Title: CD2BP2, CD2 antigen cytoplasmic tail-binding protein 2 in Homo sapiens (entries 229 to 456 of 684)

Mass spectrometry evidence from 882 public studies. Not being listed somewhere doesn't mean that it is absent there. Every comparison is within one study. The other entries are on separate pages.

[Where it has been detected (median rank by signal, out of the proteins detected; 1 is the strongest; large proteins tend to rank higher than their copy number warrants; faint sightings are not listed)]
* diffuse intrinsic pontine glioma cells	rank 1500 of 2600 (1 study)
* 293T cells (Homo sapiens with Severe acute respiratory syndrome coronavirus 2)	rank 2600 of 7600 (1 study)
* cerebral organoids	rank 2300 of 5700 (8 studies, middle half 2100 to 2800)
* dermal fibroblasts	rank 2200 of 5400 (6 studies, 1100 to 4400)
* BE(2)-C cells	rank 2200 of 5400 (2 studies, 2100 to 2400)
* LOUCY cells	rank 1800 of 3600 (1 study)
* OVSAHO cells	rank 2200 of 5000 (1 study)
* SK-N-BE(2)-C cells	rank 2100 of 4700 (1 study)
* honeycomb cyst airway	rank 1800 of 3500 (1 study)
* SK-OV-3 cells	rank 1700 of 3300 (2 studies, 910 to 2600)
* peripheral blood leukemia cells	rank 2300 of 5600 (3 studies, 2000 to 3100)
* aortic endothelial cells	rank 2800 of 8600 (1 study)
* vertebra	rank 2300 of 5700 (1 study)
* iPSC-derived neurons	rank 2500 of 6300 (2 studies, 2100 to 2800)
* HGEK-16 gingival keratinocytes (Homo sapiens with Aggregatibacter aphrophilus with Aggregatibacter actinomycetemcomitans)	rank 1800 of 3300 (1 study)
* SW48 cells	rank 1800 of 3400 (1 study)
* pancreatic cancer cell lines	rank 1800 of 3500 (1 study)
* neuroblastoma cells	rank 1900 of 3800 (1 study)
* HCT116 cells	rank 2400 of 5700 (29 studies, middle half 1800 to 2800)
* CD34+ hematopoietic stem/progenitor cells	rank 2600 of 7000 (1 study)
* H1688 cells	rank 1400 of 2200 (1 study)
* SW480 and SW620 cells	rank 1900 of 3700 (1 study)
* HGEK-16 gingival keratinocytes (Homo sapiens with Aggregatibacter aphrophilus)	rank 1800 of 3300 (1 study)
* Huh-7 Lunet cells	rank 1600 of 2700 (1 study)
* HMy2.C1R cells	rank 2800 of 7700 (1 study)
* NT2-D1 cells	rank 2200 of 4800 (1 study)
* T cells	rank 2000 of 4000 (5 studies, 1700 to 2400)
* SQ20B cells	rank 1800 of 3200 (1 study)
* SUM159PT cells	rank 2400 of 5600 (5 studies, 1300 to 3000)
* HT-1080 cells	rank 2200 of 5000 (5 studies, 1900 to 3600)
* iPSC-derived cardiomyocytes	rank 2500 of 6200 (5 studies, 1400 to 2900)
* COR-L24 cells	rank 2900 of 8500 (1 study)
* PEER cells	rank 1800 of 3400 (1 study)
* CD4+ CAR-T cells	rank 2300 of 5100 (1 study)
* MO3.13 cells	rank 1800 of 3100 (1 study)
* MOLT-16 cells	rank 1900 of 3400 (1 study)
* iPSC-derived neural cells	rank 2900 of 8300 (1 study)
* SEM cells	rank 2900 of 8100 (1 study)
* RCC4 cells	rank 2600 of 6300 (1 study)
* cultured breast cell line	rank 2700 of 6900 (1 study)
* HMEC-1 cells	rank 1900 of 3300 (1 study)
* patient-derived glioblastoma cells	rank 2100 of 4100 (1 study)
* small airway	rank 1600 of 2600 (1 study)
* HFF-1 cells	rank 2700 of 7200 (2 studies, 1900 to 3500)
* NCI-H292 cells	rank 2500 of 6000 (1 study)
* Burkitt lymphoma tumor	rank 2300 of 4900 (1 study)
* choroid plexus organoids	rank 2600 of 6300 (1 study)
* astrocytes (Homo sapiens with Human immunodeficiency virus 1 with Severe acute respiratory syndrome coronavirus 2)	rank 2400 of 5600 (1 study)
* RH36 cells	rank 2100 of 4300 (1 study)
* LS174T cells	rank 2200 of 4700 (2 studies, 2100 to 2300)
* Caki-1 cells	rank 1900 of 3400 (1 study)
* OCI-AML3 cells	rank 2300 of 5200 (2 studies, 1600 to 3100)
* Ramos cells	rank 2400 of 5500 (4 studies, 2000 to 2800)
* cholangiocytes	rank 2800 of 7500 (1 study)
* RS4;11 cells	rank 2500 of 5800 (1 study)
* 293T cells	rank 2400 of 5400 (2 studies, 2100 to 2700)
* brain endothelial cells	rank 3000 of 8500 (1 study)
* cancer-associated fibroblasts	rank 2700 of 6700 (2 studies, 2600 to 2700)
* A-498 cells	rank 2400 of 5300 (2 studies, 2000 to 2800)
* vertebra bone marrow	rank 2400 of 5400 (1 study)
* monocytes	rank 2000 of 3900 (1 study)
* HUVEC	rank 2800 of 7500 (4 studies, 1800 to 3300)
* C-28/I2 cells	rank 2000 of 3800 (1 study)
* MCF7 and T47D cells	rank 2800 of 7400 (1 study)
* prostate cancer cells	rank 2800 of 7100 (3 studies, 1200 to 2900)
* OE33 cells	rank 2400 of 5500 (1 study)
* kidney organoids	rank 1900 of 3500 (1 study)
* SeAx cells	rank 1900 of 3500 (1 study)
* osteoblasts	rank 2800 of 7100 (1 study)
* Huh7 cells (Homo sapiens with Severe acute respiratory syndrome coronavirus 2)	rank 2500 of 5900 (2 studies, 2200 to 2900)
* MelJuSo cells	rank 2400 of 5000 (2 studies, 2200 to 2500)
* HEL cells	rank 2500 of 5500 (1 study)
* brain microvascular endothelial cells	rank 2300 of 4900 (5 studies, 2100 to 2700)
* tonsil	rank 2400 of 5000 (1 study)
* LNCaP AI cells	rank 2700 of 6700 (1 study)
* Kasumi-1 cells	rank 1800 of 3000 (1 study)
* tumor	rank 2600 of 6200 (1 study)
* soleus muscle	rank 2500 of 5800 (1 study)
* Ishikawa cells	rank 2100 of 3900 (1 study)
* gastric cancer cell lines	rank 2900 of 7500 (1 study)
* KURAMOCHI cells	rank 2400 of 5100 (1 study)
* iPSC-derived astrocytes	rank 2800 of 6900 (3 studies, 2400 to 3500)
* low-grade serous ovarian carcinoma cell lines	rank 2500 of 5500 (1 study)
* MDA-MB-231 cells	rank 2500 of 5700 (21 studies, middle half 2000 to 2900)
* lung endothelial cells	rank 3100 of 8500 (1 study)
* glioblastoma cells	rank 2800 of 6800 (4 studies, 2400 to 3800)
* Caco-2 cells (Homo sapiens with Severe acute respiratory syndrome coronavirus 2)	rank 2400 of 5100 (4 studies, 1700 to 3100)
* kidney endothelial cells	rank 3100 of 8500 (1 study)
* SK-N-SH cells	rank 2000 of 3300 (1 study)
* DLD-1 cells	rank 2100 of 3800 (9 studies, middle half 1700 to 2600)
* MKL-1 cells (Homo sapiens with Merkel cell polyomavirus)	rank 2100 of 3900 (1 study)
* cartilage chondrocytes	rank 1900 of 3100 (1 study)
* skull	rank 2400 of 5100 (1 study)
* HEK293T cells (Homo sapiens with Severe acute respiratory syndrome coronavirus 2)	rank 2500 of 5200 (1 study)
* HFFF-TERT fibroblasts (Homo sapiens with Human betaherpesvirus 5)	rank 2900 of 7000 (2 studies, 2100 to 3600)
* OCI-AML2 cells	rank 2500 of 5200 (2 studies, 2000 to 2900)
* iPSC-derived astrocytes (Homo sapiens with JC polyomavirus)	rank 3000 of 7600 (1 study)
* exocrine pancreas	rank 2600 of 5800 (2 studies, 2400 to 2900)
* induced neurons	rank 2300 of 4600 (4 studies, 1600 to 5900)
* SF188 cells	rank 1800 of 2800 (1 study)
* fibroblasts (Homo sapiens with Human betaherpesvirus 5)	rank 2800 of 6900 (1 study)
* bone marrow plasma cells	rank 2400 of 4900 (2 studies, 2300 to 2500)
* lung	rank 2900 of 7300 (4 studies, 2300 to 3900)
* T2 cells	rank 2400 of 4700 (1 study)
* microglia	rank 2900 of 7200 (1 study)
* differentiated neurons	rank 2000 of 3200 (1 study)
* HBEC3-KT cells	rank 2300 of 4600 (1 study)
* KM12C cells	rank 2800 of 6800 (1 study)
* KM12SM cells	rank 2800 of 6700 (1 study)
* AML cells	rank 2600 of 5800 (4 studies, 2400 to 3000)
* mesenchymal stem cells	rank 2900 of 6900 (2 studies, 2400 to 3400)
* iPS cells	rank 2200 of 3800 (4 studies, 2000 to 2500)
* JSQ-3 cells	rank 2000 of 3300 (1 study)
* IMR-32 cells	rank 2000 of 3200 (1 study)
* DKFZ-BT40 cells	rank 2600 of 5600 (1 study)
* NALM-6 cells	rank 3100 of 8100 (1 study)
* OMM2.5 cells	rank 2000 of 3400 (1 study)
* MDA-MB-231-LM2 cells	rank 2600 of 5600 (1 study)
* dermal lymphatic endothelial cells	rank 2400 of 4600 (1 study)
* NB1 cells	rank 3200 of 8300 (2 studies, 2400 to 4000)
* Calu-3 cells (Homo sapiens with Severe acute respiratory syndrome coronavirus 2)	rank 3000 of 7400 (3 studies, 2000 to 3700)
* colorectal cancer organoids	rank 2800 of 6300 (2 studies)
* naive T cells	rank 2600 of 5400 (1 study)
* glioblastoma primary cells	rank 2000 of 3200 (1 study)
* HaCaT cells (Homo sapiens with Human alphaherpesvirus 1)	rank 2700 of 5800 (1 study)
* ACHN cells	rank 2100 of 3400 (1 study)
* prostate tumor orthograft (Homo sapiens with Mus musculus)	rank 1900 of 3000 (1 study)
* trophectoderm-like cells	rank 3300 of 8600 (1 study)
* ES-2 cells	rank 2500 of 4800 (1 study)
* fibroblasts (Homo sapiens with Murine respirovirus)	rank 3100 of 7300 (1 study)
* U1 cells (Homo sapiens with Human immunodeficiency virus 1)	rank 2900 of 6400 (1 study)
* SK-MEL-239 cells	rank 2500 of 4700 (1 study)
* metastatic pancreatic ductal adenocarcinoma tumor	rank 3000 of 7000 (1 study)
* Ewing sarcoma cells	rank 3100 of 7300 (1 study)
* A549 cells (Homo sapiens with Influenza B virus)	rank 2600 of 5300 (1 study)
* pancreatic islets	rank 2600 of 5200 (2 studies, 2500 to 2800)
* NCI-H1650 cells	rank 2100 of 3300 (1 study)
* HPB-ALL cells	rank 2100 of 3200 (1 study)
* colorectal adenoma	rank 2600 of 5200 (2 studies)
* iPSC-derived myoblasts	rank 2700 of 5700 (1 study)
* urothelial tumor cells	rank 2200 of 3700 (1 study)
* KMS-34 cells	rank 2500 of 4700 (1 study)
* pancreatic duct-like organoids	rank 2600 of 5200 (2 studies, 2500 to 2700)
* astrocytes (Homo sapiens with Severe acute respiratory syndrome coronavirus 2)	rank 2700 of 5600 (1 study)
* SCC-25 cells	rank 2100 of 3300 (1 study)
* DU145 cells	rank 2900 of 6200 (2 studies, 1900 to 3900)
* pericytes (Homo sapiens with Severe acute respiratory syndrome coronavirus 2)	rank 2900 of 6500 (1 study)
* granulosa cells	rank 2800 of 5700 (1 study)
* esophagus	rank 2500 of 4600 (2 studies, 2300 to 2700)
* A1847 cells	rank 2400 of 4400 (1 study)
* adipose-derived stem cells	rank 2000 of 3100 (1 study)
* iPSC-derived midbrain dopaminergic neurons	rank 3000 of 6800 (2 studies, 2300 to 3700)
* frontal lobe	rank 2000 of 3000 (1 study)
* MCF10A cells	rank 3000 of 6800 (6 studies, 1800 to 3300)
* brain	rank 2700 of 5500 (2 studies, 2600 to 2900)
* liver sinusoidal endothelial cells	rank 3000 of 6800 (1 study)
* myotubes	rank 2600 of 4800 (1 study)
* embryonic stem cells	rank 3100 of 7200 (5 studies, 2300 to 3300)
* U937 cells	rank 2700 of 5400 (6 studies, 1900 to 2900)
* PC-3 cells	rank 3100 of 7200 (6 studies, 1600 to 3800)
* LNCaP cells	rank 2900 of 6300 (4 studies, 2300 to 4100)
* SK-N-BE(2) cells (Homo sapiens with Human alphaherpesvirus 3)	rank 2800 of 5600 (1 study)
* fibroblasts	rank 3000 of 6800 (5 studies, 2000 to 5000)
* A549-hACE2 cells (Homo sapiens with Severe acute respiratory syndrome coronavirus 2)	rank 3000 of 6700 (1 study)
* NBL-S cells	rank 2300 of 3900 (1 study)
* SKOV3-IP1 cells	rank 3000 of 6300 (1 study)
* MOLM-13 cells	rank 2800 of 5800 (3 studies, 1000 to 3700)
* A549-hACE2 cells	rank 3100 of 6700 (1 study)
* cardiac endothelial cells	rank 3400 of 8400 (1 study)
* iPSC-derived dopaminergic neurons	rank 3500 of 8800 (1 study)
* lentoid bodies	rank 3500 of 8700 (1 study)
* glioma stem cells	rank 3400 of 8500 (2 studies, 2800 to 4000)
* endothelial colony forming cells	rank 3400 of 8300 (1 study)
* OE19 cells	rank 2100 of 3200 (1 study)
* Caco-2 cells	rank 2600 of 4900 (4 studies, 2100 to 3200)
* HFFF-TERT fibroblasts (Homo sapiens with human cytomegalovirus)	rank 2900 of 5800 (1 study)
* iPSC-derived cardiomyocyte differentiation culture	rank 2500 of 4400 (1 study)
* blood outgrowth endothelial cells	rank 3400 of 8300 (1 study)
* HepAD38 cells	rank 2500 of 4400 (1 study)
* HFFF-TERT fibroblasts (Homo sapiens with Vaccinia virus)	rank 3100 of 6900 (2 studies, 2800 to 3500)
* ovarian tumor	rank 3200 of 7300 (3 studies, 2800 to 3600)
* MDA-MB-468 cells	rank 3100 of 6700 (3 studies, 2600 to 3900)
* thymus	rank 2100 of 3100 (1 study)
* MEG-01 cells	rank 3200 of 7300 (2 studies, 3000 to 3500)
* iPSC-derived endothelial cells	rank 3100 of 6700 (1 study)
* NB4 cells	rank 2700 of 4900 (2 studies, 2100 to 3200)
* UT-7 cells	rank 2900 of 5900 (1 study)
* liver endothelial cells	rank 3500 of 8400 (1 study)
* THP-1 macrophages (Homo sapiens with Vaccinia virus)	rank 3200 of 7200 (1 study)
* lung tumor	rank 3200 of 6800 (2 studies, 2100 to 4200)
* SK-N-SH cells (Homo sapiens with Japanese encephalitis virus)	rank 2200 of 3200 (1 study)
* ECRF24 cells	rank 2200 of 3300 (1 study)
* SD-1 cells	rank 2900 of 5700 (1 study)
* HFFF-TERT fibroblasts	rank 3200 of 6900 (2 studies, 2800 to 3500)
* pericytes (Homo sapiens with Human immunodeficiency virus 1 with Severe acute respiratory syndrome coronavirus 2)	rank 3100 of 6500 (1 study)
* acute myeloid leukemia cells	rank 2500 of 4300 (1 study)
* LM2 cells	rank 3300 of 7400 (1 study)
* HCCLM3 cells	rank 3000 of 5800 (1 study)
* MM6 cells	rank 3000 of 5900 (1 study)
* ML-2 cells	rank 3000 of 5800 (1 study)
* UM-UC-3 cells	rank 2500 of 4100 (2 studies, 2100 to 2900)
* SK-N-SH cells (Homo sapiens with West Nile virus)	rank 2200 of 3200 (1 study)
* NIH:OVCAR-3 cells	rank 2700 of 4900 (1 study)
* keratinocytes	rank 2500 of 4300 (3 studies, 2200 to 2800)
* HPNE cells	rank 2700 of 4900 (1 study)
* RPE-1 cells	rank 2600 of 4600 (1 study)
* PeTa cells	rank 2400 of 3700 (1 study)
* PL-21 cells	rank 3000 of 5700 (1 study)
* transplanted colon organoids	rank 2700 of 4700 (1 study)
* proximal tubular epithelial cells	rank 3200 of 6400 (1 study)
* jejunal enterocytes	rank 3200 of 6200 (1 study)
* teratoma	rank 2400 of 3400 (1 study)
* SIG-M5 cells	rank 3100 of 5800 (1 study)
* lung microvascular endothelial cells	rank 2700 of 4600 (1 study)
* THP-1 macrophages	rank 3000 of 5600 (3 studies, 2600 to 3200)
* ChiPS4 cells	rank 2500 of 3900 (1 study)
* A431/CCKBR cells	rank 2400 of 3500 (1 study)
* LM3 cells	rank 3000 of 5300 (1 study)
* colon	rank 2800 of 4600 (4 studies, 2500 to 4000)
* PLB-985 cells	rank 3200 of 5900 (1 study)
* ARPE-19 cells	rank 3300 of 6600 (2 studies, 2900 to 3700)
* gingival fibroblasts (Homo sapiens with Human alphaherpesvirus 1)	rank 3000 of 5200 (1 study)
* H4 cells	rank 2900 of 5100 (1 study)
* retinal pigment epithelium	rank 3500 of 7100 (1 study)
* liver metastasis	rank 3500 of 7000 (1 study)
* Huh7 cells (Homo sapiens with SARS coronavirus)	rank 3300 of 6500 (1 study)
* GP2d cells	rank 3300 of 6200 (1 study)
* colorectal tumor	rank 3700 of 8000 (2 studies, 3700 to 3800)